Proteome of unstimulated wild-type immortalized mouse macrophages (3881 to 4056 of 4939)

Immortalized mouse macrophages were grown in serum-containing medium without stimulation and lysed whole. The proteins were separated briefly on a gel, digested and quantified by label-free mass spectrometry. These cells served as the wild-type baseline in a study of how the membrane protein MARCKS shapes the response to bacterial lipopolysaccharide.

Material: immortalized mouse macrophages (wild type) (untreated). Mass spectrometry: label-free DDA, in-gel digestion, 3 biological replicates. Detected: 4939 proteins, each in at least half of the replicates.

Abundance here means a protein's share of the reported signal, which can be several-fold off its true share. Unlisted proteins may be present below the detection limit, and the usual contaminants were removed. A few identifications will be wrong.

Coiled-coil domain-containing protein 12 (Ccdc12) [Q8R344]: 5.8 ppm; E3 SUMO-protein ligase NSE2 (Nsmce2) [Q91VT1]: 5.8 ppm; RAB11-binding protein RELCH (Relch) [Q148V7]: 5.8 ppm; tRNA-splicing endonuclease subunit Sen54 (Tsen54) [Q8C2A2]: 5.8 ppm; Dehydrogenase/reductase SDR family member 13 (Dhrs13) [Q5SS80]: 5.8 ppm; RNA-binding motif, single-stranded-interacting protein 1 (Rbms1) [Q91W59]: 5.8 ppm; Tumor necrosis factor receptor superfamily member 5 (Cd40) [P27512]: 5.8 ppm; FAST kinase domain-containing protein 5, mitochondrial (Fastkd5) [Q7TMV3]: 5.8 ppm; Anaphase-promoting complex subunit 4 (Anapc4) [Q91W96]: 5.8 ppm; DnaJ homolog subfamily C member 1 (Dnajc1) [Q61712]: 5.8 ppm; DNA-directed RNA polymerases I and III subunit RPAC2 (Polr1d) [P97304]: 5.8 ppm.
Nitric oxide-associated protein 1 (Noa1) [Q9JJG9]: 5.8 ppm; Translation factor Guf1, mitochondrial (Guf1) [Q8C3X4]: 5.8 ppm; General transcription factor 3C polypeptide 2 (Gtf3c2) [Q8BL74]: 5.8 ppm; Mitochondrial transcription rescue factor 1 (Mtres1) [Q9CQF4]: 5.8 ppm, found in 2 of 3; Histone lysine demethylase PHF8 (Phf8) [Q80TJ7]: 5.7 ppm; E3 ubiquitin-protein ligase RBX1 (Rbx1) [P62878]: 5.7 ppm, found in 2 of 3; Coiled-coil-helix-coiled-coil-helix domain-containing protein 2 (Chchd2) [Q9D1L0]: 5.7 ppm; Cationic amino acid transporter 2 (Slc7a2) [P18581]: 5.7 ppm; Conserved oligomeric Golgi complex subunit 3 (Cog3) [Q8CI04]: 5.7 ppm; Syntaxin-5 (Stx5) [Q8K1E0]: 5.7 ppm; 3-phosphoinositide-dependent protein kinase 1 (Pdpk1) [Q9Z2A0]: 5.7 ppm.
Ubiquitin carboxyl-terminal hydrolase 48 (Usp48) [Q3V0C5]: 5.7 ppm; Eukaryotic translation initiation factor 2D (Eif2d) [Q61211]: 5.7 ppm; Protein-associating with the carboxyl-terminal domain of ezrin (Scyl3) [Q9DBQ7]: 5.7 ppm; Transmembrane protein 230 (Tmem230) [Q8CIB6]: 5.7 ppm, found in 2 of 3; Chromodomain Y-like protein (Cdyl) [Q9WTK2]: 5.7 ppm; Biogenesis of lysosome-related organelles complex 1 subunit 1 (Bloc1s1) [O55102]: 5.7 ppm; TOX high mobility group box family member 4 (Tox4) [Q8BU11]: 5.6 ppm; D-aminoacyl-tRNA deacylase 2 (Dtd2) [Q8BHA3]: 5.6 ppm; Ankyrin repeat domain-containing protein 10 (Ankrd10) [Q99LW0]: 5.6 ppm; SUZ RNA-binding domain-containing (Szrd1) [Q6NXN1]: 5.6 ppm; Death-associated protein kinase 3 (Dapk3) [O54784]: 5.6 ppm.
Transmembrane protein 41A (Tmem41a) [Q9D8U2]: 5.6 ppm; Uncharacterized protein CXorf38 homolog (Q8C5K5): 5.6 ppm; Lipase maturation factor 1 (Lmf1) [Q3U3R4]: 5.6 ppm; Lanosterol synthase (Lss) [Q8BLN5]: 5.6 ppm; Probable RNA polymerase II nuclear localization protein SLC7A6OS (Slc7a6os) [Q7TPE5]: 5.6 ppm; Protein AAR2 homolog (Aar2) [Q9D2V5]: 5.6 ppm; SAGA-associated factor 29 (Sgf29) [Q9DA08]: 5.6 ppm; Mediator of RNA polymerase II transcription subunit 4 (Med4) [Q9CQA5]: 5.6 ppm; Forkhead box protein K1 (Foxk1) [P42128]: 5.5 ppm; NADH-ubiquinone oxidoreductase chain 4 (Mtnd4) [P03911]: 5.5 ppm; Tetratricopeptide repeat protein 5 (Ttc5) [Q99LG4]: 5.5 ppm.
Trafficking protein particle complex subunit 2-like protein (Trappc2l) [Q9JME7]: 5.5 ppm; Lariat debranching enzyme (Dbr1) [Q923B1]: 5.5 ppm; SNARE-associated protein Snapin (Snapin) [Q9Z266]: 5.5 ppm; Structural maintenance of chromosomes protein 6 (Smc6) [Q924W5]: 5.5 ppm; Large ribosomal subunit protein bL33m (Mrpl33) [Q9CQP0]: 5.5 ppm; Survival of motor neuron-related-splicing factor 30 (Smndc1) [Q8BGT7]: 5.5 ppm; Transcription factor JunB (Junb) [P09450]: 5.5 ppm; F-box only protein 3 (Fbxo3) [Q9DC63]: 5.5 ppm; Ubiquilin-4 (Ubqln4) [Q99NB8]: 5.5 ppm; Ubiquitin-conjugating enzyme E2 G1 (Ube2g1) [P62254]: 5.5 ppm; FUN14 domain-containing protein 2 (Fundc2) [Q9D6K8]: 5.4 ppm.
1-acylglycerol-3-phosphate O-acyltransferase ABHD5 (Abhd5) [Q9DBL9]: 5.4 ppm; Serine/threonine-protein kinase TBK1 (Tbk1) [Q9WUN2]: 5.4 ppm; Kelch domain-containing protein 2 (Klhdc2) [Q4G5Y1]: 5.4 ppm; Astrocytic phosphoprotein PEA-15 (Pea15) [Q62048]: 5.4 ppm; Deoxynucleotidyltransferase terminal-interacting protein 1 (Dnttip1) [Q99LB0]: 5.4 ppm; Cyclin-A2 (Ccna2) [P51943]: 5.4 ppm; CKLF-like MARVEL transmembrane domain-containing protein 7 (Cmtm7) [Q9ESD6]: 5.4 ppm; DNA-directed RNA polymerase III subunit RPC8 (Polr3h) [Q9D2C6]: 5.4 ppm; Transmembrane protein 256 (Tmem256) [Q5F285]: 5.4 ppm; Integrator complex subunit 14 (Ints14) [Q8R3P6]: 5.4 ppm; AP2-associated protein kinase 1 (Aak1) [Q3UHJ0]: 5.4 ppm.
Actin-related protein 5 (Actr5) [Q80US4]: 5.4 ppm; HEAT repeat-containing protein 5A (Heatr5a) [Q5PRF0]: 5.3 ppm; WASH complex subunit 3 (Washc3) [Q9CR27]: 5.3 ppm; 1-phosphatidylinositol 4,5-bisphosphate phosphodiesterase beta-3 (Plcb3) [P51432]: 5.3 ppm; Phosphatidylinositol-3,5-bisphosphate 3-phosphatase MTMR3 (Mtmr3) [Q8K296]: 5.3 ppm; Activating signal cointegrator 1 (Trip4) [Q9QXN3]: 5.3 ppm; C-type lectin domain family 7 member A (Clec7a) [Q6QLQ4]: 5.3 ppm; Mitochondrial import inner membrane translocase subunit Tim8 B (Timm8b) [P62077]: 5.3 ppm; Complement component C1q receptor (Cd93) [O89103]: 5.3 ppm; Cyanocobalamin reductase / alkylcobalamin dealkylase (Mmachc) [Q9CZD0]: 5.3 ppm; Mitochondrial fission regulator 1-like (Mtfr1l) [Q9CWE0]: 5.2 ppm.
Nuclear receptor corepressor 2 (Ncor2) [Q9WU42]: 5.2 ppm; Collagen alpha-2(I) chain (Col1a2) [Q01149]: 5.2 ppm; Interleukin-1 receptor-associated kinase 3 (Irak3) [Q8K4B2]: 5.2 ppm; Mitochondrial glutathione transporter SLC25A40 (Slc25a40) [Q8BGP6]: 5.2 ppm; Mediator of RNA polymerase II transcription subunit 20 (Med20) [Q9R0X0]: 5.2 ppm; Torsin-4A (Tor4a) [Q8BH02]: 5.2 ppm; DDRGK domain-containing protein 1 (Ddrgk1) [Q80WW9]: 5.2 ppm; Mitochondrial inner membrane protein Mpv17 (Mpv17) [P19258]: 5.2 ppm; N-alpha-acetyltransferase 16, NatA auxiliary subunit (Naa16) [Q9DBB4]: 5.2 ppm; Ankyrin repeat and SAM domain-containing protein 1A (Anks1a) [P59672]: 5.2 ppm; Protein diaphanous homolog 3 (Diaph3) [Q9Z207]: 5.2 ppm.
Rho-related GTP-binding protein RhoC (Rhoc) [Q62159]: 5.2 ppm; Protein YIPF3 (Yipf3) [Q3UDR8]: 5.2 ppm; CDK2-associated and cullin domain-containing protein 1 (Cacul1) [Q8R0X2]: 5.1 ppm; Importin-8 (Ipo8) [Q7TMY7]: 5.1 ppm; Disintegrin and metalloproteinase domain-containing protein 15 (Adam15) [O88839]: 5.1 ppm; Protein Dr1 (Dr1) [Q91WV0]: 5.1 ppm; Apoptotic protease-activating factor 1 (Apaf1) [O88879]: 5.1 ppm; Protein phosphatase 1B (Ppm1b) [P36993]: 5.1 ppm; Serine/threonine/tyrosine-interacting protein (Styx) [Q60969]: 5.1 ppm; Rab11 family-interacting protein 1 (Rab11fip1) [Q9D620]: 5 ppm; Kinesin-like protein KIF1A (Kif1a) [P33173]: 5 ppm.
M-phase phosphoprotein 6 (Mphosph6) [Q9D1Q1]: 5 ppm, found in 2 of 3; General transcription factor 3C polypeptide 5 (Gtf3c5) [Q8R2T8]: 5 ppm; Caspase-6 (Casp6) [O08738]: 5 ppm; General transcription factor IIH subunit 4 (Gtf2h4) [O70422]: 5 ppm; Hydroxysteroid dehydrogenase-like protein 2 (Hsdl2) [Q2TPA8]: 5 ppm; Phosphatidylinositol 3-kinase regulatory subunit alpha (Pik3r1) [P26450]: 5 ppm; Dedicator of cytokinesis protein 1 (Dock1) [Q8BUR4]: 5 ppm; Tectonin beta-propeller repeat-containing protein 1 (Tecpr1) [Q80VP0]: 5 ppm; Zinc finger CCCH domain-containing protein 4 (Zc3h4) [Q6ZPZ3]: 5 ppm; Protein UXT (Uxt) [Q9WTZ0]: 5 ppm; Choline transporter-like protein 2 (Slc44a2) [Q8BY89]: 5 ppm.
Mitochondrial import inner membrane translocase subunit Tim22 (Timm22) [Q9CQ85]: 5 ppm; 5'-3' exoribonuclease 1 (Xrn1) [P97789]: 5 ppm; Polyribonucleotide 5'-hydroxyl-kinase Clp1 (Clp1) [Q99LI9]: 5 ppm; Battenin (Cln3) [Q61124]: 5 ppm; ATP-binding cassette sub-family C member 4 (Abcc4) [E9Q236]: 5 ppm; High mobility group protein B3 (Hmgb3) [O54879]: 4.9 ppm; DNA polymerase beta (Polb) [Q8K409]: 4.9 ppm; Histone acetyltransferase KAT7 (Kat7) [Q5SVQ0]: 4.9 ppm; ADP-ribose glycohydrolase OARD1 (Oard1) [Q8R5F3]: 4.9 ppm; Membrane-bound acylglycerophosphatidylinositol O-acyltransferase MBOAT7 (Mboat7) [Q8CHK3]: 4.9 ppm; Poly(ADP-ribose) glycohydrolase (Parg) [O88622]: 4.9 ppm.
SLIT-ROBO Rho GTPase-activating protein 2 (Srgap2) [Q91Z67]: 4.9 ppm; Ubiquitin-like protein ATG12 (Atg12) [Q9CQY1]: 4.9 ppm, found in 2 of 3; Condensin-2 complex subunit D3 (Ncapd3) [Q6ZQK0]: 4.9 ppm; Transport and Golgi organization protein 1 homolog (Mia3) [Q8BI84]: 4.9 ppm; rRNA-processing protein FCF1 homolog (Fcf1) [Q9CTH6]: 4.9 ppm; Sodium-coupled neutral amino acid transporter 7 (Slc38a7) [Q8BWH0]: 4.9 ppm; Cytochrome P450 4F3 (Cyp4f3) [Q99N16]: 4.9 ppm; Vesicle-associated membrane protein 4 (Vamp4) [O70480]: 4.9 ppm; Thioredoxin-interacting protein (Txnip) [Q8BG60]: 4.9 ppm; HIRA-interacting protein 3 (Hirip3) [Q8BLH7]: 4.8 ppm; Protein LZIC (Lzic) [Q8K3C3]: 4.8 ppm.
1-phosphatidylinositol 4,5-bisphosphate phosphodiesterase beta-2 (Plcb2) [A3KGF7]: 4.8 ppm; ADP-ribosylation factor-related protein 1 (Arfrp1) [Q8BXL7]: 4.8 ppm; NTF2-related export protein 1 (Nxt1) [Q9QZV9]: 4.8 ppm; ADP-ribose glycohydrolase MACROD1 (Macrod1) [Q922B1]: 4.8 ppm; Metal cation symporter ZIP14 (Slc39a14) [Q75N73]: 4.8 ppm; Ubiquinol-cytochrome c reductase complex assembly factor 5 (Uqcc5) [Q8C1Q6]: 4.8 ppm; Pleckstrin homology domain-containing family F member 2 (Plekhf2) [Q91WB4]: 4.8 ppm; Uridine diphosphate glucose pyrophosphatase NUDT14 (Nudt14) [Q9D142]: 4.8 ppm; Syntaxin-6 (Stx6) [Q9JKK1]: 4.8 ppm, found in 2 of 3; Toll-like receptor 13 (Tlr13) [Q6R5N8]: 4.8 ppm; Sigma intracellular receptor 2 (Tmem97) [Q8VD00]: 4.8 ppm.
Torsin-1A-interacting protein 2 (Tor1aip2) [Q8BYU6]: 4.8 ppm; DCC-interacting protein 13-beta (Appl2) [Q8K3G9]: 4.8 ppm; Protein S100-A1 (S100a1) [P56565]: 4.8 ppm; Mixed lineage kinase domain-like protein (Mlkl) [Q9D2Y4]: 4.8 ppm; Pre-mRNA-processing factor 39 (Prpf39) [Q8K2Z2]: 4.8 ppm; U8 snoRNA-decapping enzyme (Nudt16) [Q6P3D0]: 4.8 ppm; Small ribosomal subunit protein uS14m (Mrps14) [Q9CR88]: 4.8 ppm; Inactive ubiquitin thioesterase OTULINL (Otulinl) [Q3TVP5]: 4.8 ppm; Kelch-like protein 9 (Klhl9) [Q6ZPT1]: 4.8 ppm; Cyclic AMP-dependent transcription factor ATF-6 beta (Atf6b) [O35451]: 4.8 ppm, found in 2 of 3; Proto-oncogene c-Rel (Rel) [P15307]: 4.8 ppm.
Protein O-mannosyl-transferase TMTC3 (Tmtc3) [Q8BRH0]: 4.8 ppm; Inositol 1,4,5-trisphosphate receptor-interacting protein (Itprip) [Q3TNL8]: 4.7 ppm; Kinetochore protein Spc24 (Spc24) [Q9D083]: 4.7 ppm; Periplakin (Ppl) [Q9R269]: 4.7 ppm; Interferon-stimulated 20 kDa exonuclease-like 2 (Isg20l2) [Q3U1G5]: 4.7 ppm; HAUS augmin-like complex subunit 7 (Haus7) [Q8BKT8]: 4.7 ppm; Katanin p60 ATPase-containing subunit A1 (Katna1) [Q9WV86]: 4.7 ppm; Coiled-coil domain-containing protein 43 (Ccdc43) [Q9CR29]: 4.7 ppm; Glycine cleavage system H protein, mitochondrial (Gcsh) [Q91WK5]: 4.7 ppm; Rho-related GTP-binding protein RhoB (Rhob) [P62746]: 4.7 ppm; Mediator of RNA polymerase II transcription subunit 15 (Med15) [Q924H2]: 4.7 ppm.
GrpE protein homolog 2, mitochondrial (Grpel2) [O88396]: 4.7 ppm; Vesicle transport through interaction with t-SNAREs homolog 1A (Vti1a) [O89116]: 4.7 ppm; Ectonucleoside triphosphate diphosphohydrolase 6 (Entpd6) [Q3U0P5]: 4.7 ppm; Cytochrome c oxidase assembly factor 7 (Coa7) [Q921H9]: 4.7 ppm; Cytohesin-1 (Cyth1) [Q9QX11]: 4.7 ppm; Leucine-rich repeat and calponin homology domain-containing protein 1 (Lrch1) [P62046]: 4.6 ppm; Adhesion G protein-coupled receptor E5 (Adgre5) [Q9Z0M6]: 4.6 ppm; Baculoviral IAP repeat-containing protein 1b (Naip2) [Q9QUK4]: 4.6 ppm; Heme A synthase COX15 (Cox15) [Q8BJ03]: 4.6 ppm; Small integral membrane protein 12 (Smim12) [Q78RX3]: 4.6 ppm; Lon protease homolog 2, peroxisomal (Lonp2) [Q9DBN5]: 4.6 ppm.